== GBA3 Cytosolic beta-glucosidase in Homo sapiens [Q9H227] ==

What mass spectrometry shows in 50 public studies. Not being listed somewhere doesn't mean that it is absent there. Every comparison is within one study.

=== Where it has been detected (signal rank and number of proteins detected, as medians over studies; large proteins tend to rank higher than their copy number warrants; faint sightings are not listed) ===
duodenum; #450 of 1500 (1 study)
jejunal mucosa; #1000 of 6400 (1 study)
hepatocyte spheroids; #970 of 3200 (3 studies, 940 to 1900)
jejunal enterocytes; #1500 of 6200 (1 study)
hepatocytes; #1400 of 4300 (6 studies, 580 to 3300)
cardiac organoids; #1400 of 3700 (1 study)
hTERT RPE-1 cells; #860 of 1300 (1 study)
primary hepatocytes; #1900 of 5400 (2 studies, 1800 to 2000)
temporal lobe; #1700 of 3800 (1 study)
kidney tubulointerstitium; #2300 of 6800 (1 study)
intestine; #1300 of 2200 (1 study)
liver; #2000 of 4900 (14 studies, middle half 1600 to 2300)
brain; #1900 of 3800 (1 study)
HepaRG cells; #1700 of 2400 (1 study)
kidney; #2500 of 5400 (2 studies, 1900 to 3100)
liver spheroids; #2700 of 5900 (1 study)
kidney cortex; #2900 of 6200 (1 study)
ileum; #2300 of 3500 (1 study)
choroid plexus organoids; #3200 of 6300 (1 study)
intestinal organoid monolayers (Homo sapiens with microbial community); #3700 of 6300 (1 study)
Caco-2 cells; #3600 of 5200 (1 study)
induced neurons; #4800 of 8100 (2 studies, 3200 to 6400)
cortical organoids; #4200 of 6100 (1 study)
iPSC-derived neurons; #4900 of 7400 (2 studies, 4000 to 5800)
metastatic pancreatic ductal adenocarcinoma tumor; #4800 of 7000 (1 study)

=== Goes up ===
serum-free substitute vs fetal bovine serum at seeding, 3 weeks culture — 3D spheroids of primary human hepatocytes — 1.8x (n=4)
day 14 of neuronal induction vs undifferentiated iPSCs — human iPSC-derived cells carrying doxycycline-inducible NGN2, cultured feeder-free — quantified only in Day 14 neurons (n=3)
day 10 of neuronal differentiation vs undifferentiated iPSCs — human KOLF2.1J iPSCs differentiated into neurons in culture — quantified only in day 10 (n=5)
day 14 of neuronal differentiation vs undifferentiated iPSCs — human KOLF2.1J iPSCs differentiated into neurons in culture — quantified only in day 14 (n=5)
day 21 of neuronal differentiation vs undifferentiated iPSCs — human KOLF2.1J iPSCs differentiated into neurons in culture — quantified only in day 21 (n=5)
day 28 of neuronal differentiation vs undifferentiated iPSCs — human KOLF2.1J iPSCs differentiated into neurons in culture — quantified only in day 28 (n=5)
apical-out suspension culture vs Matrigel culture, both in differentiation medium for 6 days — human jejunal enteroids derived from adult stem cells — 38x (n=4)

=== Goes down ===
term vs second trimester gestation — extracellular vesicles isolated from human amniotic fluid — quantified only in Second trimester (n=6)
1000 nM PTN vs untreated — human iPSC-derived microglia-like cells — 1.7x (n=4)
hepatocellular carcinoma tumor vs adjacent non-tumor tissue — liver tissue from patients with hepatocellular carcinoma — 4.3x (n=124)
hepatocellular carcinoma tumor vs matched adjacent non-tumor tissue — liver tissue of hepatocellular carcinoma patients — 6.8x (n=8)
lymphocyte-rich hepatocellular carcinoma vs adjacent normal tissue — formalin-fixed paraffin-embedded liver tissue from patients with hepatocellular carcinoma — 3.3x (n=13)
hepatocellular carcinoma tumor vs adjacent non-tumorous liver — immune cell-depleted cell pellets (tumor, hepatocyte and stromal cells) from liver tissue of patients with hepatocellular carcinoma — 17x (n=29)
severe alcohol-related hepatitis vs healthy liver — RIPA-soluble protein fraction of human liver tissue — 2x (n=11)
PC3 prostate cancer cells vs benign RWPE-1 cells, both in MEM — human PC3 prostate cancer cells vs human RWPE-1 benign prostate epithelial cells — quantified only in RWPE-1 MEM (n=3)